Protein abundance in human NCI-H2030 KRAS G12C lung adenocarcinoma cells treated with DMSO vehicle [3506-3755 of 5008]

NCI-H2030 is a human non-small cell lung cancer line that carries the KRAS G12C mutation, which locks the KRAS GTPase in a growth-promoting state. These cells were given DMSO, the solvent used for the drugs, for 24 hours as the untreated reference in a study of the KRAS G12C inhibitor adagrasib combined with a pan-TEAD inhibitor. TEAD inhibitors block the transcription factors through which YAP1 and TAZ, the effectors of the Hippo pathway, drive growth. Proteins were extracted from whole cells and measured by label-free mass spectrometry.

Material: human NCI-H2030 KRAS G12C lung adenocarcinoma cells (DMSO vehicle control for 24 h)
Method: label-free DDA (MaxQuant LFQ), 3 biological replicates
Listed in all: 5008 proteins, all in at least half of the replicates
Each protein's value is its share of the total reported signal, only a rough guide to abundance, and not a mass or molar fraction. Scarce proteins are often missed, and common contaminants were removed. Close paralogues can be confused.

3506. SYNPO (Synaptopodin) [Q8N3V7] [28 ppm]
3507. SURF6 (Surfeit locus protein 6) [O75683] [28 ppm]
3508. EML3 (Echinoderm microtubule-associated protein-like 3) [Q32P44] [28 ppm]
3509. ACADSB (Short/branched chain specific acyl-CoA dehydrogenase, mitochondrial) [P45954] [28 ppm]
3510. NCAPG2 (Condensin-2 complex subunit G2) [Q86XI2] [28 ppm]
3511. RBPMS (RNA-binding protein with multiple splicing) [Q93062] [28 ppm]
3512. GALNT7 (N-acetylgalactosaminyltransferase 7) [Q86SF2] [28 ppm]
3513. CORO1A (Coronin-1A) [P31146] [28 ppm]
3514. PEX14 (Peroxisomal membrane protein PEX14) [O75381] [28 ppm]
3515. MRPL32 (Large ribosomal subunit protein bL32m) [Q9BYC8] [28 ppm]
3516. ACTR1B (Beta-centractin) [P42025] [28 ppm]
3517. PACSIN3 (Protein kinase C and casein kinase substrate in neurons protein 3) [Q9UKS6] [28 ppm]
3518. SMAP (Small acidic protein) [O00193] [28 ppm]
3519. PUS3 (tRNA pseudouridine(38/39) synthase) [Q9BZE2] [28 ppm]
3520. SDC4 (Syndecan-4) [P31431] [28 ppm]
3521. STX16 (Syntaxin-16) [O14662] [28 ppm]
3522. NCOA7 (Nuclear receptor coactivator 7) [Q8NI08] [28 ppm]
3523. SIPA1L1 (Signal-induced proliferation-associated 1-like protein 1) [O43166] [28 ppm]
3524. SH2D4A (SH2 domain-containing protein 4A) [Q9H788] [28 ppm]
3525. IKBKB (Inhibitor of nuclear factor kappa-B kinase subunit beta) [O14920] [28 ppm, found in 2 of 3]
3526. SUZ12 (Polycomb protein SUZ12) [Q15022] [28 ppm]
3527. BIRC6 (Dual E2 ubiquitin-conjugating enzyme/E3 ubiquitin-protein ligase BIRC6) [Q9NR09] [28 ppm]
3528. ATPAF1 (ATP synthase mitochondrial F1 complex assembly factor 1) [Q5TC12] [28 ppm]
3529. GOLGA5 (Golgin subfamily A member 5) [Q8TBA6] [28 ppm]
3530. FRG1 (Protein FRG1) [Q14331] [28 ppm]
3531. GOLGA7 (Golgin subfamily A member 7) [Q7Z5G4] [28 ppm]
3532. MTMR2 (Phosphatidylinositol-3,5-bisphosphate 3-phosphatase MTMR2) [Q13614] [28 ppm]
3533. PLA2G15 (Lysosomal phospholipase A and acyltransferase) [Q8NCC3] [28 ppm]
3534. MED15 (Mediator of RNA polymerase II transcription subunit 15) [Q96RN5] [28 ppm]
3535. ASCC1 (Activating signal cointegrator 1 complex subunit 1) [Q8N9N2] [28 ppm]
3536. RPS6KA3 (Ribosomal protein S6 kinase alpha-3) [P51812] [28 ppm]
3537. MRPS33 (Small ribosomal subunit protein mS33) [Q9Y291] [28 ppm]
3538. TDP2 (Tyrosyl-DNA phosphodiesterase 2) [O95551] [28 ppm]
3539. ACAP2 (Arf-GAP with coiled-coil, ANK repeat and PH domain-containing protein 2) [Q15057] [28 ppm]
3540. B4GALT1 (Beta-1,4-galactosyltransferase 1) [P15291] [28 ppm]
3541. RELCH (RAB11-binding protein RELCH) [Q9P260] [28 ppm]
3542. KIF3A (Kinesin-like protein KIF3A) [Q9Y496] [28 ppm]
3543. MCAT (Malonyl-CoA-acyl carrier protein transacylase, mitochondrial) [Q8IVS2] [28 ppm]
3544. METTL13 (eEF1A lysine and N-terminal methyltransferase) [Q8N6R0] [28 ppm]
3545. INTS14 (Integrator complex subunit 14) [Q96SY0] [28 ppm]
3546. NEK7 (Serine/threonine-protein kinase Nek7) [Q8TDX7] [27 ppm]
3547. PRKD2 (Serine/threonine-protein kinase D2) [Q9BZL6] [27 ppm]
3548. ENDOD1 (Endonuclease domain-containing 1 protein) [O94919] [27 ppm]
3549. SPRYD4 (SPRY domain-containing protein 4) [Q8WW59] [27 ppm]
3550. ZNRD2 (Protein ZNRD2) [O60232] [27 ppm, found in 2 of 3]
3551. MAPKAPK2 (MAP kinase-activated protein kinase 2) [P49137] [27 ppm]
3552. CHMP6 (Charged multivesicular body protein 6) [Q96FZ7] [27 ppm]
3553. IFIT5 (Interferon-induced protein with tetratricopeptide repeats 5) [Q13325] [27 ppm]
3554. ATP13A1 (Endoplasmic reticulum transmembrane helix translocase) [Q9HD20] [27 ppm]
3555. LRRC40 (Leucine-rich repeat-containing protein 40) [Q9H9A6] [27 ppm]
3556. PPP2R2D (Serine/threonine-protein phosphatase 2A 55 kDa regulatory subunit B delta isoform) [Q66LE6] [27 ppm]
3557. RPAP1 (RNA polymerase II-associated protein 1) [Q9BWH6] [27 ppm]
3558. PRUNE1 (Exopolyphosphatase PRUNE1) [Q86TP1] [27 ppm]
3559. ZNF281 (Zinc finger protein 281) [Q9Y2X9] [27 ppm]
3560. NELFA (Negative elongation factor A) [Q9H3P2] [27 ppm]
3561. CREM (cAMP-responsive element modulator) [Q03060] [27 ppm]
3562. SPAG5 (Sperm-associated antigen 5) [Q96R06] [27 ppm]
3563. NAF1 (H/ACA ribonucleoprotein complex non-core subunit NAF1) [Q96HR8] [27 ppm]
3564. COQ8B (Atypical kinase COQ8B, mitochondrial) [Q96D53] [27 ppm]
3565. TACC1 (Transforming acidic coiled-coil-containing protein 1) [O75410] [27 ppm]
3566. SPAST (Spastin) [Q9UBP0] [27 ppm]
3567. HIF1AN (Hypoxia-inducible factor 1-alpha inhibitor) [Q9NWT6] [27 ppm]
3568. LRATD2 (Protein LRATD2) [Q96KN1] [27 ppm]
3569. CCDC93 (Coiled-coil domain-containing protein 93) [Q567U6] [27 ppm]
3570. TOP3A (DNA topoisomerase 3-alpha) [Q13472] [27 ppm]
3571. KIF22 (Kinesin-like protein KIF22) [Q14807] [27 ppm]
3572. SMTN (Smoothelin) [P53814] [27 ppm]
3573. SPG21 (Maspardin) [Q9NZD8] [27 ppm]
3574. RHOT1 (Mitochondrial Rho GTPase 1) [Q8IXI2] [27 ppm]
3575. DHX33 (ATP-dependent RNA helicase DHX33) [Q9H6R0] [27 ppm]
3576. TBC1D15 (TBC1 domain family member 15) [Q8TC07] [27 ppm]
3577. DAGLB (Diacylglycerol lipase-beta) [Q8NCG7] [27 ppm]
3578. INTS7 (Integrator complex subunit 7) [Q9NVH2] [27 ppm]
3579. TTI2 (TELO2-interacting protein 2) [Q6NXR4] [27 ppm]
3580. BRD2 (Bromodomain-containing protein 2) [P25440] [27 ppm]
3581. EHD3 (EH domain-containing protein 3) [Q9NZN3] [27 ppm, found in 2 of 3]
3582. KDM2A (Lysine-specific demethylase 2A) [Q9Y2K7] [27 ppm]
3583. DOCK10 (Dedicator of cytokinesis protein 10) [Q96BY6] [27 ppm]
3584. POMGNT1 (Protein O-linked-mannose beta-1,2-N-acetylglucosaminyltransferase 1) [Q8WZA1] [27 ppm]
3585. SURF1 (Surfeit locus protein 1) [Q15526] [27 ppm]
3586. ABRAXAS2 (BRISC complex subunit Abraxas 2) [Q15018] [27 ppm]
3587. MRPS24 (Small ribosomal subunit protein uS3m) [Q96EL2] [27 ppm]
3588. AVL9 (Late secretory pathway protein AVL9 homolog) [Q8NBF6] [27 ppm]
3589. PHYH (Phytanoyl-CoA dioxygenase, peroxisomal) [O14832] [27 ppm]
3590. NCBP2 (Nuclear cap-binding protein subunit 2) [P52298] [27 ppm]
3591. LPCAT4 (Lysophospholipid acyltransferase LPCAT4) [Q643R3] [27 ppm]
3592. FRA10AC1 (Protein FRA10AC1) [Q70Z53] [27 ppm]
3593. SMN1 (Survival motor neuron protein) [Q16637] [27 ppm]
3594. SMG8 (Nonsense-mediated mRNA decay factor SMG8) [Q8ND04] [27 ppm]
3595. COG4 (Conserved oligomeric Golgi complex subunit 4) [Q9H9E3] [27 ppm]
3596. CCZ1/CCZ1B (Vacuolar fusion protein CCZ1 homolog) [P86791] [27 ppm]
3597. ZC3H7B (Zinc finger CCCH domain-containing protein 7B) [Q9UGR2] [27 ppm]
3598. WTAP (Pre-mRNA-splicing regulator WTAP) [Q15007] [27 ppm]
3599. ZNF579 (Zinc finger protein 579) [Q8NAF0] [27 ppm]
3600. CTTNBP2NL (CTTNBP2 N-terminal-like protein) [Q9P2B4] [27 ppm]
3601. URGCP (Up-regulator of cell proliferation) [Q8TCY9] [27 ppm, found in 2 of 3]
3602. CLCC1 (Chloride channel CLIC-like protein 1) [Q96S66] [27 ppm]
3603. PARD6A (Partitioning defective 6 homolog alpha) [Q9NPB6] [27 ppm]
3604. DNAJC19 (Mitochondrial import inner membrane translocase subunit TIM14) [Q96DA6] [27 ppm]
3605. TRIM47 (E3 ubiquitin-protein ligase TRIM47) [Q96LD4] [27 ppm]
3606. POLR3E (DNA-directed RNA polymerase III subunit RPC5) [Q9NVU0] [27 ppm]
3607. TNS4 (Tensin-4) [Q8IZW8] [27 ppm]
3608. TK2 (Thymidine kinase 2, mitochondrial) [O00142] [27 ppm, found in 2 of 3]
3609. ADAM17 (Disintegrin and metalloproteinase domain-containing protein 17) [P78536] [27 ppm]
3610. CUTC (Copper homeostasis protein cutC homolog) [Q9NTM9] [27 ppm]
3611. DPF2 (Zinc finger protein ubi-d4) [Q92785] [27 ppm]
3612. ARFRP1 (ADP-ribosylation factor-related protein 1) [Q13795] [27 ppm]
3613. UTP20 (Small subunit processome component 20 homolog) [O75691] [27 ppm]
3614. KLC2 (Kinesin light chain 2) [Q9H0B6] [27 ppm]
3615. PALLD (Palladin) [Q8WX93] [27 ppm]
3616. THBS3 (Thrombospondin-3) [P49746] [27 ppm]
3617. MRPL58 (Large ribosomal subunit protein mL62) [Q14197] [27 ppm]
3618. SMARCD1 (SWI/SNF-related matrix-associated actin-dependent regulator of chromatin subfamily D member 1) [Q96GM5] [27 ppm]
3619. PTPRS (Receptor-type tyrosine-protein phosphatase S) [Q13332] [27 ppm]
3620. VPS26C (Vacuolar protein sorting-associated protein 26C) [O14972] [27 ppm]
3621. VPS33A (Vacuolar protein sorting-associated protein 33A) [Q96AX1] [27 ppm]
3622. INTS10 (Integrator complex subunit 10) [Q9NVR2] [27 ppm]
3623. REEP3 (Receptor expression-enhancing protein 3) [Q6NUK4] [27 ppm]
3624. RCVRN (Recoverin) [P35243] [27 ppm]
3625. ESYT2 (Extended synaptotagmin-2) [A0FGR8] [27 ppm]
3626. SLC25A4 (ADP/ATP translocase 1) [P12235] [27 ppm]
3627. OCLN (Occludin) [Q16625] [27 ppm]
3628. SCRN2 (Secernin-2) [Q96FV2] [27 ppm]
3629. RPS19BP1 (Active regulator of SIRT1) [Q86WX3] [26 ppm]
3630. NDUFA7 (NADH dehydrogenase [ubiquinone] 1 alpha subcomplex subunit 7) [O95182] [26 ppm]
3631. DCBLD2 (Discoidin, CUB and LCCL domain-containing protein 2) [Q96PD2] [26 ppm]
3632. ARHGAP35 (Rho GTPase-activating protein 35) [Q9NRY4] [26 ppm]
3633. ZGPAT (Zinc finger CCCH-type with G patch domain-containing protein) [Q8N5A5] [26 ppm]
3634. OCRL (Inositol polyphosphate 5-phosphatase OCRL) [Q01968] [26 ppm]
3635. CDCA8 (Borealin) [Q53HL2] [26 ppm]
3636. KIF13A (Kinesin-like protein KIF13A) [Q9H1H9] [26 ppm]
3637. VPS50 (Syndetin) [Q96JG6] [26 ppm]
3638. GPHN (Gephyrin) [Q9NQX3] [26 ppm]
3639. CHUK (Inhibitor of nuclear factor kappa-B kinase subunit alpha) [O15111] [26 ppm]
3640. ALG12 (Dol-P-Man:Man(7)GlcNAc(2)-PP-Dol alpha-1,6-mannosyltransferase) [Q9BV10] [26 ppm]
3641. GNAO1 (Guanine nucleotide-binding protein G(o) subunit alpha) [P09471] [26 ppm]
3642. RRAGC/RRAGD (Ras-related GTP-binding protein C) [Q9HB90] [26 ppm]
3643. IPO8 (Importin-8) [O15397] [26 ppm]
3644. NFIC (Nuclear factor 1 C-type) [P08651] [26 ppm]
3645. B4GAT1 (Beta-1,4-glucuronyltransferase 1) [O43505] [26 ppm]
3646. ANKLE2 (Ankyrin repeat and LEM domain-containing protein 2) [Q86XL3] [26 ppm]
3647. C12orf57 (Protein C10) [Q99622] [26 ppm]
3648. GTF2E2 (Transcription initiation factor IIE subunit beta) [P29084] [26 ppm]
3649. RMND5A (E3 ubiquitin-protein transferase RMND5A) [Q9H871] [26 ppm]
3650. ZZEF1 (Zinc finger ZZ-type and EF-hand domain-containing protein 1) [O43149] [26 ppm]
3651. THOC1 (THO complex subunit 1) [Q96FV9] [26 ppm]
3652. SPINT1 (Kunitz-type protease inhibitor 1) [O43278] [26 ppm]
3653. SEC14L2 (SEC14-like protein 2) [O76054] [26 ppm]
3654. FKBP14 (Peptidyl-prolyl cis-trans isomerase FKBP14) [Q9NWM8] [26 ppm]
3655. EPB41 (Protein 4.1) [P11171] [26 ppm, found in 2 of 3]
3656. CDCA3 (Cell division cycle-associated protein 3) [Q99618] [26 ppm]
3657. AK3 (GTP:AMP phosphotransferase AK3, mitochondrial) [Q9UIJ7] [26 ppm]
3658. MORC2 (ATPase MORC2) [Q9Y6X9] [26 ppm]
3659. CDH2 (Cadherin-2) [P19022] [26 ppm]
3660. CYP24A1 (1,25-dihydroxyvitamin D(3) 24-hydroxylase, mitochondrial) [Q07973] [26 ppm]
3661. COX15 (Heme A synthase COX15) [Q7KZN9] [26 ppm]
3662. EIF1AD (Probable RNA-binding protein EIF1AD) [Q8N9N8] [26 ppm]
3663. RFC1 (Replication factor C subunit 1) [P35251] [26 ppm]
3664. IKBKG (NF-kappa-B essential modulator) [Q9Y6K9] [26 ppm]
3665. NFYA (Nuclear transcription factor Y subunit alpha) [P23511] [26 ppm]
3666. TFIP11 (Tuftelin-interacting protein 11) [Q9UBB9] [26 ppm]
3667. UPF2 (Regulator of nonsense transcripts 2) [Q9HAU5] [26 ppm]
3668. CMC2 (COX assembly mitochondrial protein 2 homolog) [Q9NRP2] [26 ppm]
3669. SMARCA1 (SWI/SNF-related matrix-associated actin-dependent regulator of chromatin subfamily A member 1) [P28370] [26 ppm]
3670. SLC4A2 (Anion exchange protein 2) [P04920] [26 ppm]
3671. VPS16 (Vacuolar protein sorting-associated protein 16 homolog) [Q9H269] [26 ppm]
3672. TMUB2 (Transmembrane and ubiquitin-like domain-containing protein 2) [Q71RG4] [26 ppm]
3673. GLMP (Glycosylated lysosomal membrane protein) [Q8WWB7] [26 ppm]
3674. PRTFDC1 (Phosphoribosyltransferase domain-containing protein 1) [Q9NRG1] [26 ppm]
3675. UBL4A (Ubiquitin-like protein 4A) [P11441] [26 ppm]
3676. GDPD1 (Lysophospholipase D GDPD1) [Q8N9F7] [26 ppm]
3677. TRRAP (Transformation/transcription domain-associated protein) [Q9Y4A5] [26 ppm]
3678. PPP1R3D (Protein phosphatase 1 regulatory subunit 3D) [O95685] [26 ppm]
3679. PARD6B (Partitioning defective 6 homolog beta) [Q9BYG5] [26 ppm]
3680. MRPL55 (Large ribosomal subunit protein mL55) [Q7Z7F7] [26 ppm]
3681. BMI1 (Polycomb complex protein BMI-1) [P35226] [26 ppm]
3682. EXOSC8 (Exosome complex component RRP43) [Q96B26] [26 ppm]
3683. LDAF1 (Lipid droplet assembly factor 1) [Q96B96] [26 ppm]
3684. HEBP1 (Heme-binding protein 1) [Q9NRV9] [26 ppm]
3685. SDAD1 (Protein SDA1 homolog) [Q9NVU7] [26 ppm]
3686. MAGEA1 (Melanoma-associated antigen 1) [P43355] [26 ppm]
3687. GTF2B (Transcription initiation factor IIB) [Q00403] [26 ppm]
3688. MFAP1 (Microfibrillar-associated protein 1) [P55081] [25 ppm]
3689. SAP30BP (SAP30-binding protein) [Q9UHR5] [25 ppm]
3690. MAPK9 (Mitogen-activated protein kinase 9) [P45984] [25 ppm]
3691. COMMD1 (COMM domain-containing protein 1) [Q8N668] [25 ppm]
3692. BRI3BP (BRI3-binding protein) [Q8WY22] [25 ppm]
3693. PLGRKT (Plasminogen receptor (KT)) [Q9HBL7] [25 ppm]
3694. AP3S2 (AP-3 complex subunit sigma-2) [P59780] [25 ppm]
3695. THG1L (Probable tRNA(His) guanylyltransferase) [Q9NWX6] [25 ppm]
3696. NELFB (Negative elongation factor B) [Q8WX92] [25 ppm]
3697. GAK (Cyclin-G-associated kinase) [O14976] [25 ppm]
3698. LUC7L (Putative RNA-binding protein Luc7-like 1) [Q9NQ29] [25 ppm, found in 2 of 3]
3699. CYP2S1 (Cytochrome P450 2S1) [Q96SQ9] [25 ppm]
3700. USP9X (Ubiquitin carboxyl-terminal hydrolase 9X) [Q93008] [25 ppm]
3701. VMA22 (Vacuolar ATPase assembly protein VMA22) [Q96NT0] [25 ppm]
3702. HSPA2 (Heat shock-related 70 kDa protein 2) [P54652] [25 ppm]
3703. PARL (Presenilin-associated rhomboid-like protein, mitochondrial) [Q9H300] [25 ppm]
3704. SRBD1 (S1 RNA-binding domain-containing protein 1) [Q8N5C6] [25 ppm]
3705. TBCC (Tubulin-specific chaperone C) [Q15814] [25 ppm]
3706. MNAT1 (CDK-activating kinase assembly factor MAT1) [P51948] [25 ppm]
3707. SCAF4 (SR-related and CTD-associated factor 4) [O95104] [25 ppm]
3708. SBNO1 (Protein strawberry notch homolog 1) [A3KN83] [25 ppm]
3709. KCTD10 (BTB/POZ domain-containing adapter for CUL3-mediated RhoA degradation protein 3) [Q9H3F6] [25 ppm]
3710. CUL4A (Cullin-4A) [Q13619] [25 ppm]
3711. PAK1 (Serine/threonine-protein kinase PAK 1) [Q13153] [25 ppm]
3712. PHLDB1 (Pleckstrin homology-like domain family B member 1) [Q86UU1] [25 ppm]
3713. CHN1 (N-chimaerin) [P15882] [25 ppm]
3714. CEP170B (Centrosomal protein of 170 kDa protein B) [Q9Y4F5] [25 ppm]
3715. FBLL1 (RNA 2'-O-methyltransferase FBLL1) [A6NHQ2] [25 ppm]
3716. ABT1 (Activator of basal transcription 1) [Q9ULW3] [25 ppm]
3717. INTS1 (Integrator complex subunit 1) [Q8N201] [25 ppm]
3718. ATOX1 (Copper transport protein ATOX1) [O00244] [25 ppm]
3719. SUGP1 (SURP and G-patch domain-containing protein 1) [Q8IWZ8] [25 ppm]
3720. SH3GLB2 (Endophilin-B2) [Q9NR46] [25 ppm]
3721. FKBP15 (FK506-binding protein 15) [Q5T1M5] [25 ppm]
3722. CLU (Clusterin) [P10909] [25 ppm]
3723. CCDC43 (Coiled-coil domain-containing protein 43) [Q96MW1] [25 ppm]
3724. FOCAD (Focadhesin) [Q5VW36] [25 ppm]
3725. MRPS26 (Small ribosomal subunit protein mS26) [Q9BYN8] [25 ppm]
3726. CEP55 (Centrosomal protein of 55 kDa) [Q53EZ4] [25 ppm]
3727. MRPS18B (Small ribosomal subunit protein mS40) [Q9Y676] [25 ppm]
3728. DPH5 (Diphthine methyl ester synthase) [Q9H2P9] [25 ppm]
3729. OS9 (Protein OS-9) [Q13438] [25 ppm]
3730. GADD45GIP1 (Large ribosomal subunit protein mL64) [Q8TAE8] [25 ppm]
3731. UTP11 (Probable U3 small nucleolar RNA-associated protein 11) [Q9Y3A2] [25 ppm]
3732. SNX4 (Sorting nexin-4) [O95219] [25 ppm]
3733. ATXN3 (Ataxin-3) [P54252] [25 ppm]
3734. TEX10 (Testis-expressed protein 10) [Q9NXF1] [25 ppm]
3735. ZNF622 (Cytoplasmic 60S subunit biogenesis factor ZNF622) [Q969S3] [25 ppm]
3736. TLN2 (Talin-2) [Q9Y4G6] [25 ppm, found in 2 of 3]
3737. GRIPAP1 (GRIP1-associated protein 1) [Q4V328] [25 ppm]
3738. DBR1 (Lariat debranching enzyme) [Q9UK59] [25 ppm]
3739. LARS2 (Leucine--tRNA ligase, mitochondrial) [Q15031] [25 ppm]
3740. ARL2BP (ADP-ribosylation factor-like protein 2-binding protein) [Q9Y2Y0] [25 ppm]
3741. MYL9 (Myosin regulatory light polypeptide 9) [P24844] [25 ppm]
3742. CARMIL1 (F-actin-uncapping protein LRRC16A) [Q5VZK9] [25 ppm]
3743. CPTP (Ceramide-1-phosphate transfer protein) [Q5TA50] [25 ppm]
3744. QRSL1 (Glutamyl-tRNA(Gln) amidotransferase subunit A, mitochondrial) [Q9H0R6] [25 ppm]
3745. USE1 (Vesicle transport protein USE1) [Q9NZ43] [25 ppm]
3746. HIGD1A/HIGD1C (HIG1 domain family member 1A, mitochondrial) [Q9Y241] [25 ppm]
3747. MET (Hepatocyte growth factor receptor) [P08581] [25 ppm]
3748. PNMA2 (Paraneoplastic antigen Ma2) [Q9UL42] [25 ppm]
3749. DGKA (Diacylglycerol kinase alpha) [P23743] [25 ppm]
3750. USP24 (Ubiquitin carboxyl-terminal hydrolase 24) [Q9UPU5] [25 ppm, found in 2 of 3]
3751. ZMYND11 (Zinc finger MYND domain-containing protein 11) [Q15326] [25 ppm]
3752. SNX17 (Sorting nexin-17) [Q15036] [25 ppm]
3753. ZC3H11A (Zinc finger CCCH domain-containing protein 11A) [O75152] [25 ppm]
3754. MTFP1 (Mitochondrial fission process protein 1) [Q9UDX5] [25 ppm]
3755. INTS5 (Integrator complex subunit 5) [Q6P9B9] [25 ppm]